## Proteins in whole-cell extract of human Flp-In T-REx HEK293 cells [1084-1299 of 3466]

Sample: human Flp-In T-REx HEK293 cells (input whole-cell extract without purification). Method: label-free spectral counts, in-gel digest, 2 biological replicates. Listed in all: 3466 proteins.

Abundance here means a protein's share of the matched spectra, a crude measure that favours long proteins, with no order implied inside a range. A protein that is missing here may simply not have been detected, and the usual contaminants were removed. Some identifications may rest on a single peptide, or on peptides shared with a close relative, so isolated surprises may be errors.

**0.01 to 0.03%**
gene	protein
ACAD9	Complex I assembly factor ACAD9, mitochondrial
ACBD3	Golgi resident protein GCP60
ADK	Adenosine kinase
AKAP1	A-kinase anchor protein 1, mitochondrial
ALDH1A2	Retinal dehydrogenase 2
ALDH3A2	Aldehyde dehydrogenase family 3 member A2
ALDH6A1	Methylmalonate-semialdehyde/malonate-semialdehyde dehydrogenase [acylating], mitochondrial
AMPD2	AMP deaminase 2
AP3M1	AP-3 complex subunit mu-1
ARHGAP17	Rho GTPase-activating protein 17
ARL6IP5	PRA1 family protein 3
ARL8B	ADP-ribosylation factor-like protein 8B
ARPC1B	Actin-related protein 2/3 complex subunit 1B
ATAD3C	ATPase family AAA domain-containing protein 3C
ATP2B4	Plasma membrane calcium-transporting ATPase 4
ATXN2	Ataxin-2
BAZ1A	Bromodomain adjacent to zinc finger domain protein 1A
BCAP31	B-cell receptor-associated protein 31
BCS1L	Mitochondrial chaperone BCS1
BRD2	Bromodomain-containing protein 2
BRD4	Bromodomain-containing protein 4
BTAF1	TATA-binding protein-associated factor 172
CAND2	Cullin-associated NEDD8-dissociated protein 2
CAPN2	Calpain-2 catalytic subunit
CDIPT	CDP-diacylglycerol--inositol 3-phosphatidyltransferase
CLASP2	CLIP-associating protein 2
CLIC4	Chloride intracellular channel protein 4
CLPB	Mitochondrial disaggregase
CNDP2	Cytosolic non-specific dipeptidase
CPOX	Oxygen-dependent coproporphyrinogen-III oxidase, mitochondrial
CTBP2	C-terminal-binding protein 2
CYCS	Cytochrome c
DAZAP1	DAZ-associated protein 1
DCTN2	Dynactin subunit 2
DDX50	ATP-dependent RNA helicase DDX50
DHCR24	Delta(24)-sterol reductase
DHCR7	7-dehydrocholesterol reductase
DHTKD1	2-oxoadipate dehydrogenase complex component E1
DHX29	ATP-dependent RNA helicase DHX29
DHX36	ATP-dependent DNA/RNA helicase DHX36
DNAJA2	DnaJ homolog subfamily A member 2
DNAJB1	DnaJ homolog subfamily B member 1
DNAJC11	DnaJ homolog subfamily C member 11
DNAJC13	DnaJ homolog subfamily C member 13
DNAJC2	DnaJ homolog subfamily C member 2
DNM3	Dynamin-3
DRG2	Developmentally-regulated GTP-binding protein 2
DSP	Desmoplakin
EHD3	EH domain-containing protein 3
EIF2AK2	Interferon-induced, double-stranded RNA-activated protein kinase
EIF2B5	Translation initiation factor eIF2B subunit epsilon
EIF4E	Eukaryotic translation initiation factor 4E
EIF5A2	Eukaryotic translation initiation factor 5A-2
ELP2	Elongator complex protein 2
EMD	Emerin
EPHX1	Epoxide hydrolase 1
ERCC6L	DNA excision repair protein ERCC-6-like
ERP44	Endoplasmic reticulum resident protein 44
FAF2	FAS-associated factor 2
FBXO22	F-box only protein 22
FDPS	Farnesyl pyrophosphate synthase
FTH1	Ferritin heavy chain
FTO	Alpha-ketoglutarate-dependent dioxygenase FTO
GALK1	Galactokinase
GFPT2	Glutamine--fructose-6-phosphate aminotransferase [isomerizing] 2
GHITM	Growth hormone-inducible transmembrane protein
GLDC	Glycine dehydrogenase (decarboxylating), mitochondrial
GLUL	Glutamine synthetase
GNL1	Guanine nucleotide-binding protein-like 1
GNPDA1	Glucosamine-6-phosphate deaminase 1
GPD2	Glycerol-3-phosphate dehydrogenase, mitochondrial
GRPEL1	GrpE protein homolog 1, mitochondrial
GSS	Glutathione synthetase
GYS1	Glycogen [starch] synthase, muscle
H1-2	Histone H1.2
H1-3	Histone H1.3
H1-4	Histone H1.4
H3-4	Histone H3.1t
HARS2	Histidine--tRNA ligase, mitochondrial
HDGFL2	Hepatoma-derived growth factor-related protein 2
HDHD5	Haloacid dehalogenase-like hydrolase domain-containing 5
HEATR1	HEAT repeat-containing protein 1
HGS	Hepatocyte growth factor-regulated tyrosine kinase substrate
HIBCH	3-hydroxyisobutyryl-CoA hydrolase, mitochondrial
HMGB1P1	High mobility group protein B1-like 1
HMGB2	High mobility group protein B2
HNRNPA0	Heterogeneous nuclear ribonucleoprotein A0
HSD17B12	Very-long-chain 3-oxoacyl-CoA reductase
HSP90B2P	Putative endoplasmin-like protein
HSPE1	10 kDa heat shock protein, mitochondrial
IDH1	Isocitrate dehydrogenase [NADP] cytoplasmic
IMPA1	Inositol monophosphatase 1
INTS3	Integrator complex subunit 3
ITGB1	Integrin beta-1
KCTD12	BTB/POZ domain-containing protein KCTD12
KIF4A	Chromosome-associated kinesin KIF4A
KLC1	Kinesin light chain 1
KNTC1	Kinetochore-associated protein 1
KPNA4	Importin subunit alpha-3
KRT8	Keratin, type II cytoskeletal 8
L2HGDH	L-2-hydroxyglutarate dehydrogenase, mitochondrial
LDHAL6A	L-lactate dehydrogenase A-like 6A
LUC7L	Putative RNA-binding protein Luc7-like 1
LUC7L3	Luc7-like protein 3
MAGT1	Dolichyl-diphosphooligosaccharide--protein glycosyltransferase subunit MAGT1
MAP2K2	Dual specificity mitogen-activated protein kinase kinase 2
MAPK3	Mitogen-activated protein kinase 3
MCMBP	Mini-chromosome maintenance complex-binding protein
MLEC	Malectin
MRPS27	Small ribosomal subunit protein mS27
MTA3	Metastasis-associated protein MTA3
NCLN	BOS complex subunit NCLN
NDUFA9	NADH dehydrogenase [ubiquinone] 1 alpha subcomplex subunit 9, mitochondrial
NDUFV1	NADH dehydrogenase [ubiquinone] flavoprotein 1, mitochondrial
NEMF	Ribosome quality control complex subunit NEMF
NSDHL	Sterol-4-alpha-carboxylate 3-dehydrogenase, decarboxylating
NUDCD1	NudC domain-containing protein 1
NUP153	Nuclear pore complex protein Nup153
NUP62	Nuclear pore glycoprotein p62
OGDHL	2-oxoglutarate dehydrogenase-like, mitochondrial
OSBPL11	Oxysterol-binding protein-related protein 11
OSBPL8	Oxysterol-binding protein-related protein 8
OTUB1	Ubiquitin thioesterase OTUB1
PABPC1L	Polyadenylate-binding protein 1-like
PAK2	Serine/threonine-protein kinase PAK 2
PGM3	Phosphoacetylglucosamine mutase
PHF6	PHD finger protein 6
PLCG1	1-phosphatidylinositol 4,5-bisphosphate phosphodiesterase gamma-1
PLOD1	Procollagen-lysine,2-oxoglutarate 5-dioxygenase 1
PLOD3	Multifunctional procollagen lysine hydroxylase and glycosyltransferase LH3
POLR1A	DNA-directed RNA polymerase I subunit RPA1
POR	NADPH--cytochrome P450 reductase
PPP1R8	Nuclear inhibitor of protein phosphatase 1
PRIM2	DNA primase large subunit
PRMT3	Protein arginine N-methyltransferase 3
PRPF3	U4/U6 small nuclear ribonucleoprotein Prp3
PRPF4	U4/U6 small nuclear ribonucleoprotein Prp4
PSMB3	Proteasome subunit beta type-3
PSMD4	26S proteasome non-ATPase regulatory subunit 4
PSMD8	26S proteasome non-ATPase regulatory subunit 8
PSME3	Proteasome activator complex subunit 3
PTCD3	Small ribosomal subunit protein mS39
PTGES3	Prostaglandin E synthase 3
PTPN11	Tyrosine-protein phosphatase non-receptor type 11
PUS7	Pseudouridylate synthase 7 homolog
RAB11A	Ras-related protein Rab-11A
RAB11B	Ras-related protein Rab-11B
RAB21	Ras-related protein Rab-21
RAB2B	Ras-related protein Rab-2B
RAB35	Ras-related protein Rab-35
RAB5C	Ras-related protein Rab-5C
RAB8B	Ras-related protein Rab-8B
RAC1	Ras-related C3 botulinum toxin substrate 1
RANBP1	Ran-specific GTPase-activating protein
RAVER1	Ribonucleoprotein PTB-binding 1
RFC1	Replication factor C subunit 1
RHOC	Rho-related GTP-binding protein RhoC
ROCK1	Rho-associated protein kinase 1
RPA2	Replication protein A 32 kDa subunit
RPL5	Large ribosomal subunit protein uL18
RPL6	Large ribosomal subunit protein eL6
RPS6KA1	Ribosomal protein S6 kinase alpha-1
RPS6KA3	Ribosomal protein S6 kinase alpha-3
RTN4	Reticulon-4
SAE1	SUMO-activating enzyme subunit 1
SCAMP3	Secretory carrier-associated membrane protein 3
SEC13	Protein SEC13 homolog
SEC23B	Protein transport protein Sec23B
SET	Protein SET
SFN	14-3-3 protein sigma
SLC25A24	Mitochondrial adenyl nucleotide antiporter SLC25A24
SLC7A1	High affinity cationic amino acid transporter 1
SNRPD2	Small nuclear ribonucleoprotein Sm D2
SNRPD3	Small nuclear ribonucleoprotein Sm D3
SNX1	Sorting nexin-1
SPEN	Msx2-interacting protein
SRCAP	Helicase SRCAP
SRM	Spermidine synthase
SRPRB	Signal recognition particle receptor subunit beta
SRSF1	Serine/arginine-rich splicing factor 1
SRSF11	Serine/arginine-rich splicing factor 11
SRSF5	Serine/arginine-rich splicing factor 5
SSR4	Translocon-associated protein subunit delta
ST13P4	Putative protein FAM10A4
STT3B	Dolichyl-diphosphooligosaccharide--protein glycosyltransferase subunit STT3B
SUCLA2	Succinate--CoA ligase [ADP-forming] subunit beta, mitochondrial
SUGP2	SURP and G-patch domain-containing protein 2
TAGLN2	Transgelin-2
TBC1D4	TBC1 domain family member 4
TBL3	Transducin beta-like protein 3
TIAL1	Nucleolysin TIAR
TKFC	Triokinase/FMN cyclase
TLE1	Transducin-like enhancer protein 1
TMED10	Transmembrane emp24 domain-containing protein 10
TMED2	Transmembrane emp24 domain-containing protein 2
TMEM205	Transmembrane protein 205
TRA2B	Transformer-2 protein homolog beta
TRIP13	Pachytene checkpoint protein 2 homolog
TRMT1L	tRNA (guanine(27)-N(2))-dimethyltransferase
TTF2	Transcription termination factor 2
TXNRD1	Thioredoxin reductase 1, cytoplasmic
UBA3	NEDD8-activating enzyme E1 catalytic subunit
UFL1	E3 UFM1-protein ligase 1
UGP2	UTP--glucose-1-phosphate uridylyltransferase
UPF2	Regulator of nonsense transcripts 2
UROD	Uroporphyrinogen decarboxylase
USP14	Ubiquitin carboxyl-terminal hydrolase 14
VRK1	Serine/threonine-protein kinase VRK1
WDHD1	WD repeat and HMG-box DNA-binding protein 1
WDR12	Ribosome biogenesis protein WDR12
WDR18	WD repeat-containing protein 18
WDR5	WD repeat-containing protein 5
WNK1	Serine/threonine-protein kinase WNK1
YBX2	Y-box-binding protein 2
YTHDF2	YTH domain-containing family protein 2
ZC3H15	Zinc finger CCCH domain-containing protein 15